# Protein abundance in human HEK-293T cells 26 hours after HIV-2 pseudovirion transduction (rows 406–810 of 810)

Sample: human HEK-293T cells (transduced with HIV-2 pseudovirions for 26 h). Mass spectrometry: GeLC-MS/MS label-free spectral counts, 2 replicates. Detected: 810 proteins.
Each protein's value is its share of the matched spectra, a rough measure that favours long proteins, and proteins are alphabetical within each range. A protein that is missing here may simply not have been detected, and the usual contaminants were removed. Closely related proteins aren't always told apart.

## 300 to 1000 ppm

| Gene name | Protein id | Name |
| --- | --- | --- |
| ACACA | Q13085 | Acetyl-CoA carboxylase 1 |
| APEX1 | P27695 | DNA repair nuclease/redox regulator APEX1 |
| ATAD3A | Q9NVI7 | ATPase family AAA domain-containing protein 3A |
| BCAP31 | P51572 | B-cell receptor-associated protein 31 |
| CCAR2 | Q8N163 | Cell cycle and apoptosis regulator protein 2 |
| CHCHD3 | Q9NX63 | MICOS complex subunit MIC19 |
| CHTOP | Q9Y3Y2 | Chromatin target of PRMT1 protein |
| COPB2 | P35606 | Coatomer subunit beta' |
| CORO1C | Q9ULV4 | Coronin-1C |
| DLAT | P10515 | Dihydrolipoyllysine-residue acetyltransferase component of pyruvate dehydrogenase complex, mitochondrial |
| DNAJA1 | P31689 | DnaJ homolog subfamily A member 1 |
| DNAJC7 | Q99615 | DnaJ homolog subfamily C member 7 |
| EDC4 | Q6P2E9 | Enhancer of mRNA-decapping protein 4 |
| ELAVL1 | Q15717 | ELAV-like protein 1 |
| FH | P07954 | Fumarate hydratase, mitochondrial |
| GDI1 | P31150 | Rab GDP dissociation inhibitor alpha |
| GNB1 | P62873 | Guanine nucleotide-binding protein G(I)/G(S)/G(T) subunit beta-1 |
| H1-3 | P16402 | Histone H1.3 |
| HPRT1 | P00492 | Hypoxanthine-guanine phosphoribosyltransferase |
| HUWE1 | Q7Z6Z7 | E3 ubiquitin-protein ligase HUWE1 |
| MDH1 | P40925 | Malate dehydrogenase, cytoplasmic |
| NOP58 | Q9Y2X3 | Nucleolar protein 58 |
| NPEPPS | P55786 | Puromycin-sensitive aminopeptidase |
| NUP210 | Q8TEM1 | Nuclear pore membrane glycoprotein 210 |
| PITRM1 | Q5JRX3 | Presequence protease, mitochondrial |
| PPIB | P23284 | Peptidyl-prolyl cis-trans isomerase B |
| PSMA1 | P25786 | Proteasome subunit alpha type-1 |
| PSMA6 | P60900 | Proteasome subunit alpha type-6 |
| PSMC3 | P17980 | 26S proteasome regulatory subunit 6A |
| PSMC6 | P62333 | 26S proteasome regulatory subunit 10B |
| PUF60 | Q9UHX1 | Poly(U)-binding-splicing factor PUF60 |
| PYCR1 | P32322 | Pyrroline-5-carboxylate reductase 1, mitochondrial |
| RBM39 | Q14498 | RNA-binding protein 39 |
| RNH1 | P13489 | Ribonuclease inhibitor |
| RPL15 | P61313 | Large ribosomal subunit protein eL15 |
| RPL23 | P62829 | Large ribosomal subunit protein uL14 |
| RPL30 | P62888 | Large ribosomal subunit protein eL30 |
| RSL1D1 | O76021 | Ribosomal L1 domain-containing protein 1 |
| RTCB | Q9Y3I0 | RNA-splicing ligase RtcB homolog |
| RUVBL1 | Q9Y265 | RuvB-like 1 |
| SARS1 | P49591 | Serine--tRNA ligase, cytoplasmic |
| SNRPA | P09012 | U1 small nuclear ribonucleoprotein A |
| SNRPB/SNRPN | P14678 | Small nuclear ribonucleoprotein-associated proteins B and B' |
| SPTBN2 | O15020 | Spectrin beta chain, non-erythrocytic 2 |
| SRSF2 | Q01130 | Serine/arginine-rich splicing factor 2 |
| SRSF5 | Q13243 | Serine/arginine-rich splicing factor 5 |
| U2AF2 | P26368 | Splicing factor U2AF 65 kDa subunit |
| UCHL1 | P09936 | Ubiquitin carboxyl-terminal hydrolase isozyme L1 |
| UTP18 | Q9Y5J1 | U3 small nucleolar RNA-associated protein 18 homolog |
| WDR77 | Q9BQA1 | Methylosome protein WDR77 |

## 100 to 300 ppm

| Gene | Protein id | Protein name |
| --- | --- | --- |
| AARS2 | Q5JTZ9 | Alanine--tRNA ligase, mitochondrial |
| ABCF1 | Q8NE71 | ATP-binding cassette sub-family F member 1 |
| ACIN1 | Q9UKV3 | Apoptotic chromatin condensation inducer in the nucleus |
| ACP1 | P24666 | Low molecular weight phosphotyrosine protein phosphatase |
| ACSL3 | O95573 | Fatty acid CoA ligase Acsl3 |
| ACTR2 | P61160 | Actin-related protein 2 |
| ADGRV1 | Q8WXG9 | Adhesion G-protein coupled receptor V1 |
| AGPS | O00116 | Alkyldihydroxyacetonephosphate synthase, peroxisomal |
| AIP | O00170 | AH receptor-interacting protein |
| ALDH1B1 | P30837 | Aldehyde dehydrogenase X, mitochondrial |
| ALDH2 | P05091 | Aldehyde dehydrogenase, mitochondrial |
| ALKBH5 | Q6P6C2 | RNA demethylase ALKBH5 |
| ANP32A | P39687 | Acidic leucine-rich nuclear phosphoprotein 32 family member A |
| ANXA1 | P04083 | Annexin A1 |
| ANXA11 | P50995 | Annexin A11 |
| ANXA6 | P08133 | Annexin A6 |
| AP3D1 | O14617 | AP-3 complex subunit delta-1 |
| APEH | P13798 | Acylamino-acid-releasing enzyme |
| ARHGDIA | P52565 | Rho GDP-dissociation inhibitor 1 |
| ARPC3 | O15145 | Actin-related protein 2/3 complex subunit 3 |
| ATP5PD | O75947 | ATP synthase peripheral stalk subunit d, mitochondrial |
| ATP5PO | P48047 | ATP synthase peripheral stalk subunit OSCP, mitochondrial |
| ATP6V1B2 | P21281 | V-type proton ATPase subunit B, brain isoform |
| ATXN2L | Q8WWM7 | Ataxin-2-like protein |
| BAX | Q07812 | Apoptosis regulator BAX |
| BCAS2 | O75934 | Pre-mRNA-splicing factor SPF27 |
| BYSL | Q13895 | Bystin |
| CAP1 | Q01518 | Adenylyl cyclase-associated protein 1 |
| CBR1 | P16152 | Carbonyl reductase [NADPH] 1 |
| CCAR1 | Q8IX12 | Cell division cycle and apoptosis regulator protein 1 |
| CCDC144A | A2RUR9 | Coiled-coil domain-containing protein 144A |
| CDC42 | P60953 | Cell division control protein 42 homolog |
| CKMT1A | P12532 | Creatine kinase U-type, mitochondrial |
| CLPTM1 | O96005 | Putative lipid scramblase CLPTM1 |
| CLPX | O76031 | ATP-dependent clpX-like chaperone, mitochondrial |
| CLUH | O75153 | Clustered mitochondria protein homolog |
| CNDP2 | Q96KP4 | Cytosolic non-specific dipeptidase |
| CNPY2 | Q9Y2B0 | Protein canopy homolog 2 |
| COLGALT1 | Q8NBJ5 | Procollagen galactosyltransferase 1 |
| COPS3 | Q9UNS2 | COP9 signalosome complex subunit 3 |
| CORO1B | Q9BR76 | Coronin-1B |
| COX5A | P20674 | Cytochrome c oxidase subunit 5A, mitochondrial |
| COX5B | P10606 | Cytochrome c oxidase subunit 5B, mitochondrial |
| CPNE1 | Q99829 | Copine-1 |
| CPSF6 | Q16630 | Cleavage and polyadenylation specificity factor subunit 6 |
| CS | O75390 | Citrate synthase, mitochondrial |
| CSTF2 | P33240 | Cleavage stimulation factor subunit 2 |
| CSTF3 | Q12996 | Cleavage stimulation factor subunit 3 |
| CTSD | P07339 | Cathepsin D |
| CYCS | P99999 | Cytochrome c |
| DARS1 | P14868 | Aspartate--tRNA ligase, cytoplasmic |
| DARS2 | Q6PI48 | Aspartate--tRNA ligase, mitochondrial |
| DCTN2 | Q13561 | Dynactin subunit 2 |
| DDB1 | Q16531 | DNA damage-binding protein 1 |
| DDX1 | Q92499 | ATP-dependent RNA helicase DDX1 |
| DDX19A | Q9NUU7 | ATP-dependent RNA helicase DDX19A |
| DDX27 | Q96GQ7 | Probable ATP-dependent RNA helicase DDX27 |
| DKC1 | O60832 | H/ACA ribonucleoprotein complex subunit DKC1 |
| DNAJB1 | P25685 | DnaJ homolog subfamily B member 1 |
| DNAJC8 | O75937 | DnaJ homolog subfamily C member 8 |
| DNM1L | O00429 | Dynamin-1-like protein |
| DPP3 | Q9NY33 | Dipeptidyl peptidase 3 |
| DPYSL2 | Q16555 | Dihydropyrimidinase-related protein 2 |
| DSTN | P60981 | Destrin |
| DUT | P33316 | Deoxyuridine 5'-triphosphate nucleotidohydrolase, mitochondrial |
| DYNC1I2 | Q13409 | Cytoplasmic dynein 1 intermediate chain 2 |
| DYNC1LI1 | Q9Y6G9 | Cytoplasmic dynein 1 light intermediate chain 1 |
| EBNA1BP2 | Q99848 | Probable rRNA-processing protein EBP2 |
| EEA1 | Q15075 | Early endosome antigen 1 |
| EHD4 | Q9H223 | EH domain-containing protein 4 |
| EIF2S3 | P41091 | Eukaryotic translation initiation factor 2 subunit 3 |
| EIF3B | P55884 | Eukaryotic translation initiation factor 3 subunit B |
| EIF3D | O15371 | Eukaryotic translation initiation factor 3 subunit D |
| EIF3E | P60228 | Eukaryotic translation initiation factor 3 subunit E |
| EIF3G | O75821 | Eukaryotic translation initiation factor 3 subunit G |
| EIF3H | O15372 | Eukaryotic translation initiation factor 3 subunit H |
| EIF3I | Q13347 | Eukaryotic translation initiation factor 3 subunit I |
| EIF4G2 | P78344 | Eukaryotic translation initiation factor 4 gamma 2 |
| ERO1A | Q96HE7 | ERO1-like protein alpha |
| ESYT1 | Q9BSJ8 | Extended synaptotagmin-1 |
| ETF1 | P62495 | Eukaryotic peptide chain release factor subunit 1 |
| EWSR1 | Q01844 | RNA-binding protein EWS |
| EXOSC6 | Q5RKV6 | Exosome complex component MTR3 |
| FABP5 | Q01469 | Fatty acid-binding protein 5 |
| FAF2 | Q96CS3 | FAS-associated factor 2 |
| FHL1 | Q13642 | Four and a half LIM domains protein 1 |
| FKBP8 | Q14318 | Peptidyl-prolyl cis-trans isomerase FKBP8 |
| FSCN1 | Q16658 | Fascin |
| FUBP3 | Q96I24 | Far upstream element-binding protein 3 |
| GADD45GIP1 | Q8TAE8 | Large ribosomal subunit protein mL64 |
| GCC2 | Q8IWJ2 | GRIP and coiled-coil domain-containing protein 2 |
| GFM1 | Q96RP9 | Elongation factor G, mitochondrial |
| GIGYF2 | Q6Y7W6 | GRB10-interacting GYF protein 2 |
| GLA | P06280 | Alpha-galactosidase A |
| GLUL | P15104 | Glutamine synthetase |
| GMPS | P49915 | GMP synthase [glutamine-hydrolyzing] |
| GPHN | Q9NQX3 | Gephyrin |
| GPT2 | Q8TD30 | Alanine aminotransferase 2 |
| GRHPR | Q9UBQ7 | Glyoxylate reductase/hydroxypyruvate reductase |
| GRIPAP1 | Q4V328 | GRIP1-associated protein 1 |
| GRPEL1 | Q9HAV7 | GrpE protein homolog 1, mitochondrial |
| H1-10 | Q92522 | Histone H1.10 |
| H2AC4/H2AC25 | P04908 | Histone H2A type 1-B/E |
| HADHA | P40939 | Trifunctional enzyme subunit alpha, mitochondrial |
| HADHB | P55084 | Trifunctional enzyme subunit beta, mitochondrial |
| HARS1 | P12081 | Histidine--tRNA ligase, cytoplasmic |
| HCFC1 | P51610 | Host cell factor 1 |
| HDGF | P51858 | Hepatoma-derived growth factor |
| HNRNPUL1 | Q9BUJ2 | Heterogeneous nuclear ribonucleoprotein U-like protein 1 |
| HSD17B4 | P51659 | Peroxisomal multifunctional enzyme type 2 |
| HSPA4L | O95757 | Heat shock 70 kDa protein 4L |
| HSPH1 | Q92598 | Heat shock protein 105 kDa |
| HTATSF1 | O43719 | 17S U2 SnRNP complex component HTATSF1 |
| IARS1 | P41252 | Isoleucine--tRNA ligase, cytoplasmic |
| IDH3A | P50213 | Isocitrate dehydrogenase [NAD] subunit alpha, mitochondrial |
| IGF2BP3 | O00425 | Insulin-like growth factor 2 mRNA-binding protein 3 |
| IK | Q13123 | Protein Red |
| IPO4 | Q8TEX9 | Importin-4 |
| IPO5 | O00410 | Importin-5 |
| IPO7 | O95373 | Importin-7 |
| ISYNA1 | Q9NPH2 | Inositol-3-phosphate synthase 1 |
| ITGB1 | P05556 | Integrin beta-1 |
| KCTD12 | Q96CX2 | BTB/POZ domain-containing protein KCTD12 |
| KRI1 | Q8N9T8 | Protein KRI1 homolog |
| LAP3 | P28838 | Cytosol aminopeptidase |
| LONP1 | P36776 | Lon protease homolog, mitochondrial |
| LTA4H | P09960 | Leukotriene A-4 hydrolase |
| MACROH2A1 | O75367 | Core histone macro-H2A.1 |
| MAD1L1 | Q9Y6D9 | Mitotic spindle assembly checkpoint protein MAD1 |
| MAPK1 | P28482 | Mitogen-activated protein kinase 1 |
| MAPRE1 | Q15691 | Microtubule-associated protein RP/EB family member 1 |
| MAT2A | P31153 | S-adenosylmethionine synthase isoform type-2 |
| MCCC2 | Q9HCC0 | Methylcrotonoyl-CoA carboxylase beta chain, mitochondrial |
| MCM2 | P49736 | DNA replication licensing factor MCM2 |
| MCM6 | Q14566 | DNA replication licensing factor MCM6 |
| MCM7 | P33993 | DNA replication licensing factor MCM7 |
| MMAB | Q96EY8 | Corrinoid adenosyltransferase MMAB |
| MPST | P25325 | 3-mercaptopyruvate sulfurtransferase |
| MTAP | Q13126 | S-methyl-5'-thioadenosine phosphorylase |
| MTHFD1L | Q6UB35 | Monofunctional C1-tetrahydrofolate synthase, mitochondrial |
| NAP1L4 | Q99733 | Nucleosome assembly protein 1-like 4 |
| NCAPD2 | Q15021 | Condensin complex subunit 1 |
| NDUFS3 | O75489 | NADH dehydrogenase [ubiquinone] iron-sulfur protein 3, mitochondrial |
| NKRF | O15226 | NF-kappa-B-repressing factor |
| NOC3L | Q8WTT2 | Nucleolar complex protein 3 homolog |
| NOP2 | P46087 | 28S rRNA (cytosine(4447)-C(5))-methyltransferase |
| NOP56 | O00567 | Nucleolar protein 56 |
| NPM3 | O75607 | Nucleoplasmin-3 |
| NSF | P46459 | Vesicle-fusing ATPase |
| NSFL1C | Q9UNZ2 | NSFL1 cofactor p47 |
| NUDC | Q9Y266 | Nuclear migration protein nudC |
| NUP155 | O75694 | Nuclear pore complex protein Nup155 |
| NUP35 | Q8NFH5 | Nucleoporin NUP35 |
| NUP98 | P52948 | Nuclear pore complex protein Nup98-Nup96 |
| OAT | P04181 | Ornithine aminotransferase, mitochondrial |
| OGDH | Q02218 | 2-oxoglutarate dehydrogenase complex component E1 |
| OGT | O15294 | UDP-N-acetylglucosamine--peptide N-acetylglucosaminyltransferase 110 kDa subunit |
| PABPC4 | Q13310 | Polyadenylate-binding protein 4 |
| PABPN1 | Q86U42 | Polyadenylate-binding protein 2 |
| PAFAH1B3 | Q15102 | Platelet-activating factor acetylhydrolase IB subunit alpha1 |
| PCK2 | Q16822 | Phosphoenolpyruvate carboxykinase [GTP], mitochondrial |
| PCMT1 | P22061 | Protein-L-isoaspartate(D-aspartate) O-methyltransferase |
| PDE12 | Q6L8Q7 | 2',5'-phosphodiesterase 12 |
| PDLIM1 | O00151 | PDZ and LIM domain protein 1 |
| PELP1 | Q8IZL8 | Proline-, glutamic acid- and leucine-rich protein 1 |
| PITPNB | P48739 | Phosphatidylinositol transfer protein beta isoform |
| PLIN3 | O60664 | Perilipin-3 |
| PMPCB | O75439 | Mitochondrial-processing peptidase subunit beta |
| PNN | Q9H307 | Pinin |
| PNPT1 | Q8TCS8 | Polyribonucleotide nucleotidyltransferase 1, mitochondrial |
| POLDIP3 | Q9BY77 | Polymerase delta-interacting protein 3 |
| POLR2A | P24928 | DNA-directed RNA polymerase II subunit RPB1 |
| PPA1 | Q15181 | Inorganic pyrophosphatase |
| PPP2CA | P67775 | Serine/threonine-protein phosphatase 2A catalytic subunit alpha isoform |
| PPP5C | P53041 | Serine/threonine-protein phosphatase 5 |
| PRDX5 | P30044 | Peroxiredoxin-5, mitochondrial |
| PRKAR2A | P13861 | cAMP-dependent protein kinase type II-alpha regulatory subunit |
| PRPF19 | Q9UMS4 | Pre-mRNA-processing factor 19 |
| PRPF6 | O94906 | Pre-mRNA-processing factor 6 |
| PSMA2 | P25787 | Proteasome subunit alpha type-2 |
| PSMA5 | P28066 | Proteasome subunit alpha type-5 |
| PSMA7 | O14818 | Proteasome subunit alpha type-7 |
| PSMC1 | P62191 | 26S proteasome regulatory subunit 4 |
| PSMC4 | P43686 | 26S proteasome regulatory subunit 6B |
| PSMC5 | P62195 | 26S proteasome regulatory subunit 8 |
| PSMD11 | O00231 | 26S proteasome non-ATPase regulatory subunit 11 |
| PYCR2 | Q96C36 | Pyrroline-5-carboxylate reductase 2 |
| QARS1 | P47897 | Glutamine--tRNA ligase |
| QKI | Q96PU8 | KH domain-containing RNA-binding protein QKI |
| RAB1A | P62820 | Ras-related protein Rab-1A |
| RAC1 | P63000 | Ras-related C3 botulinum toxin substrate 1 |
| RAD50 | Q92878 | DNA repair protein RAD50 |
| RANBP2 | P49792 | E3 SUMO-protein ligase RanBP2 |
| RAP1B | P61224 | Ras-related protein Rap-1b |
| RBM14 | Q96PK6 | RNA-binding protein 14 |
| RBM3 | P98179 | RNA-binding protein 3 |
| RBM8A | Q9Y5S9 | RNA-binding protein 8A |
| RCC1 | P18754 | Regulator of chromosome condensation |
| RDX | P35241 | Radixin |
| RPL10 | P27635 | Large ribosomal subunit protein uL16 |
| RPL22 | P35268 | Large ribosomal subunit protein eL22 |
| RPL23A | P62750 | Large ribosomal subunit protein uL23 |
| RPL27 | P61353 | Large ribosomal subunit protein eL27 |
| RPL34 | P49207 | Large ribosomal subunit protein eL34 |
| RPL35A | P18077 | Large ribosomal subunit protein eL33 |
| RPL36A | P83881 | Large ribosomal subunit protein eL42 |
| RPL9 | P32969 | Large ribosomal subunit protein uL6 |
| RPS10 | P46783 | Small ribosomal subunit protein eS10 |
| RPS13 | P62277 | Small ribosomal subunit protein uS15 |
| RRP9 | O43818 | U3 small nucleolar RNA-interacting protein 2 |
| SAFB | Q15424 | Scaffold attachment factor B1 |
| SART1 | O43290 | U4/U6.U5 tri-snRNP-associated protein 1 |
| SCAMP3 | O14828 | Secretory carrier-associated membrane protein 3 |
| SDHA | P31040 | Succinate dehydrogenase [ubiquinone] flavoprotein subunit, mitochondrial |
| SEC13 | P55735 | Protein SEC13 homolog |
| SEC23A | Q15436 | Protein transport protein Sec23A |
| SEPTIN11 | Q9NVA2 | Septin-11 |
| SERPINB5 | P36952 | Serpin B5 |
| SET | Q01105 | Protein SET |
| SF1 | Q15637 | Splicing factor 1 |
| SF3A2 | Q15428 | Splicing factor 3A subunit 2 |
| SF3B1 | O75533 | Splicing factor 3B subunit 1 |
| SGTA | O43765 | Small glutamine-rich tetratricopeptide repeat-containing protein alpha |
| SLIRP | Q9GZT3 | SRA stem-loop-interacting RNA-binding protein, mitochondrial |
| SMARCA5 | O60264 | SWI/SNF-related matrix-associated actin-dependent regulator of chromatin subfamily A member 5 |
| SNRNP200 | O75643 | U5 small nuclear ribonucleoprotein 200 kDa helicase |
| SNRPA1 | P09661 | U2 small nuclear ribonucleoprotein A' |
| SNRPD2 | P62316 | Small nuclear ribonucleoprotein Sm D2 |
| SNW1 | Q13573 | SNW domain-containing protein 1 |
| SNX2 | O60749 | Sorting nexin-2 |
| SNX5 | Q9Y5X3 | Sorting nexin-5 |
| SNX6 | Q9UNH7 | Sorting nexin-6 |
| SRP14 | P37108 | Signal recognition particle 14 kDa protein |
| SRPRB | Q9Y5M8 | Signal recognition particle receptor subunit beta |
| SRRM2 | Q9UQ35 | Serine/arginine repetitive matrix protein 2 |
| SRRT | Q9BXP5 | Serrate RNA effector molecule homolog |
| SRSF7 | Q16629 | Serine/arginine-rich splicing factor 7 |
| SRSF9 | Q13242 | Serine/arginine-rich splicing factor 9 |
| SSB | P05455 | Lupus La protein |
| STAU1 | O95793 | Double-stranded RNA-binding protein Staufen homolog 1 |
| STRAP | Q9Y3F4 | Serine-threonine kinase receptor-associated protein |
| SUGT1 | Q9Y2Z0 | Protein SGT1 homolog |
| SUPT6H | Q7KZ85 | Transcription elongation factor SPT6 |
| SYMPK | Q92797 | Symplekin |
| TARDBP | Q13148 | TAR DNA-binding protein 43 |
| TBCB | Q99426 | Tubulin-folding cofactor B |
| TCOF1 | Q13428 | Treacle protein |
| TFAM | Q00059 | Transcription factor A, mitochondrial |
| THRAP3 | Q9Y2W1 | Thyroid hormone receptor-associated protein 3 |
| TIMM50 | Q3ZCQ8 | Mitochondrial import inner membrane translocase subunit TIM50 |
| TNPO1 | Q92973 | Transportin-1 |
| TOMM34 | Q15785 | Mitochondrial import receptor subunit TOM34 |
| TOMM70 | O94826 | Mitochondrial import receptor subunit TOM70 |
| TRA2B | P62995 | Transformer-2 protein homolog beta |
| TTN | Q8WZ42 | Titin |
| TUBB4A | P04350 | Tubulin beta-4A chain |
| TXNDC5 | Q8NBS9 | Thioredoxin domain-containing protein 5 |
| UBA2 | Q9UBT2 | SUMO-activating enzyme subunit 2 |
| UBAP2L | Q14157 | Ubiquitin-associated protein 2-like |
| UBE2N | P61088 | Ubiquitin-conjugating enzyme E2 N |
| UBTF | P17480 | Nucleolar transcription factor 1 |
| UGGT1 | Q9NYU2 | UDP-glucose:glycoprotein glucosyltransferase 1 |
| UNC45A | Q9H3U1 | Protein unc-45 homolog A |
| UPF1 | Q92900 | Regulator of nonsense transcripts 1 |
| USO1 | O60763 | General vesicular transport factor p115 |
| UTP14A | Q9BVJ6 | U3 small nucleolar RNA-associated protein 14 homolog A |
| VBP1 | P61758 | Prefoldin subunit 3 |
| VDAC1 | P21796 | Non-selective voltage-gated ion channel VDAC1 |
| VPS35 | Q96QK1 | Vacuolar protein sorting-associated protein 35 |
| XRN2 | Q9H0D6 | 5'-3' exoribonuclease 2 |
| YLPM1 | P49750 | YLP motif-containing protein 1 |
| ZC3H15 | Q8WU90 | Zinc finger CCCH domain-containing protein 15 |

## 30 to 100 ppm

| Gene name | Accession | Protein name |
| --- | --- | --- |
| ADAR | P55265 | Double-stranded RNA-specific adenosine deaminase |
| ADD1 | P35611 | Alpha-adducin |
| ANP32E | Q9BTT0 | Acidic leucine-rich nuclear phosphoprotein 32 family member E |
| ASS1 | P00966 | Argininosuccinate synthase |
| ATP6V1E1 | P36543 | V-type proton ATPase subunit E 1 |
| CCDC47 | Q96A33 | PAT complex subunit CCDC47 |
| CDC5L | Q99459 | Cell division cycle 5-like protein |
| CHD4 | Q14839 | Chromodomain-helicase-DNA-binding protein 4 |
| CNOT9 | Q92600 | CCR4-NOT transcription complex subunit 9 |
| CPSF7 | Q8N684 | Cleavage and polyadenylation specificity factor subunit 7 |
| CYRIB | Q9NUQ9 | CYFIP-related Rac1 interactor B |
| DAZAP1 | Q96EP5 | DAZ-associated protein 1 |
| DBNL | Q9UJU6 | Drebrin-like protein |
| DDX42 | Q86XP3 | ATP-dependent RNA helicase DDX42 |
| DENR | O43583 | Density-regulated protein |
| DHX16 | O60231 | Pre-mRNA-splicing factor ATP-dependent RNA helicase DHX16 |
| DRG1 | Q9Y295 | Developmentally-regulated GTP-binding protein 1 |
| DSG2 | Q14126 | Desmoglein-2 |
| ECSIT | Q9BQ95 | Evolutionarily conserved signaling intermediate in Toll pathway, mitochondrial |
| EIF2B4 | Q9UI10 | Translation initiation factor eIF2B subunit delta |
| EIF4H | Q15056 | Eukaryotic translation initiation factor 4H |
| EPB41L3 | Q9Y2J2 | Band 4.1-like protein 3 |
| FBL | P22087 | rRNA 2'-O-methyltransferase fibrillarin |
| FKBP3 | Q00688 | Peptidyl-prolyl cis-trans isomerase FKBP3 |
| GATD3 | P0DPI2 | Glutamine amidotransferase-like class 1 domain-containing protein 3, mitochondrial |
| GLOD4 | Q9HC38 | Glyoxalase domain-containing protein 4 |
| GNL3 | Q9BVP2 | Guanine nucleotide-binding protein-like 3 |
| HAX1 | O00165 | HCLS1-associated protein X-1 |
| HDDC3 | Q8N4P3 | Guanosine-3',5'-bis(diphosphate) 3'-pyrophosphohydrolase MESH1 |
| HMGB3 | O15347 | High mobility group protein B3 |
| HNRNPH3 | P31942 | Heterogeneous nuclear ribonucleoprotein H3 |
| ITPA | Q9BY32 | Inosine triphosphate pyrophosphatase |
| LIN7C | Q9NUP9 | Protein lin-7 homolog C |
| LMNB2 | Q03252 | Lamin-B2 |
| MRPL12 | P52815 | Large ribosomal subunit protein bL12m |
| MRPS23 | Q9Y3D9 | Small ribosomal subunit protein mS23 |
| MYBBP1A | Q9BQG0 | Myb-binding protein 1A |
| MYCBP2 | O75592 | E3 ubiquitin-protein ligase MYCBP2 |
| NDUFAF2 | Q8N183 | NADH dehydrogenase [ubiquinone] 1 alpha subcomplex assembly factor 2 |
| NTPCR | Q9BSD7 | Cancer-related nucleoside-triphosphatase |
| PCNT | O95613 | Pericentrin |
| PES1 | O00541 | Pescadillo homolog |
| PGLS | O95336 | 6-phosphogluconolactonase |
| POLR1A | O95602 | DNA-directed RNA polymerase I subunit RPA1 |
| PPIL1 | Q9Y3C6 | Peptidyl-prolyl cis-trans isomerase-like 1 |
| PPM1G | O15355 | Protein phosphatase 1G |
| PPP1CA | P62136 | Serine/threonine-protein phosphatase PP1-alpha catalytic subunit |
| PRPF3 | O43395 | U4/U6 small nuclear ribonucleoprotein Prp3 |
| PSMA3 | P25788 | Proteasome subunit alpha type-3 |
| PSMB6 | P28072 | Proteasome subunit beta type-6 |
| PSMC2 | P35998 | 26S proteasome regulatory subunit 7 |
| PSMD14 | O00487 | 26S proteasome non-ATPase regulatory subunit 14 |
| PTPA | Q15257 | Serine/threonine-protein phosphatase 2A activator |
| PTPRF | P10586 | Receptor-type tyrosine-protein phosphatase F |
| QRICH1 | Q2TAL8 | Transcriptional regulator QRICH1 |
| RBM25 | P49756 | RNA-binding protein 25 |
| RBM4 | Q9BWF3 | RNA-binding protein 4 |
| RCN1 | Q15293 | Reticulocalbin-1 |
| RO60 | P10155 | RNA-binding protein RO60 |
| RPLP2 | P05387 | Large ribosomal subunit protein P2 |
| RPRD1B | Q9NQG5 | Regulation of nuclear pre-mRNA domain-containing protein 1B |
| RRP1 | P56182 | Ribosomal RNA processing protein 1 homolog A |
| RRP1B | Q14684 | Ribosomal RNA processing protein 1 homolog B |
| RRS1 | Q15050 | Ribosome biogenesis regulatory protein homolog |
| SCRIB | Q14160 | Protein scribble homolog |
| SEC23IP | Q9Y6Y8 | SEC23-interacting protein |
| SEC31A | O94979 | Protein transport protein Sec31A |
| SEPTIN6 | Q14141 | Septin-6 |
| SERBP1 | PAIRB_HUMAN | Plasminogen activator inhibitor 1 RNA-binding protein |
| SMARCA4 | P51532 | SWI/SNF-related matrix-associated actin-dependent regulator of chromatin subfamily A member 4 |
| SRSF10 | O75494 | Serine/arginine-rich splicing factor 10 |
| STUB1 | Q9UNE7 | E3 ubiquitin-protein ligase CHIP |
| SUB1 | P53999 | Activated RNA polymerase II transcriptional coactivator p15 |
| SYNE1 | Q8NF91 | Nesprin-1 |
| TBCA | O75347 | Tubulin-specific chaperone A |
| TJP1 | Q07157 | Tight junction protein 1 |
| TMPO | P42166 | Lamina-associated polypeptide 2, isoform alpha |
| TOP2A | P11388 | DNA topoisomerase 2-alpha |
| TRMT112 | Q9UI30 | Multifunctional methyltransferase subunit TRM112-like protein |
| TXNL1 | O43396 | Thioredoxin-like protein 1 |
| U2SURP | O15042 | U2 snRNP-associated SURP motif-containing protein |
| UCHL3 | P15374 | Ubiquitin carboxyl-terminal hydrolase isozyme L3 |
| ZNRD2 | O60232 | Protein ZNRD2 |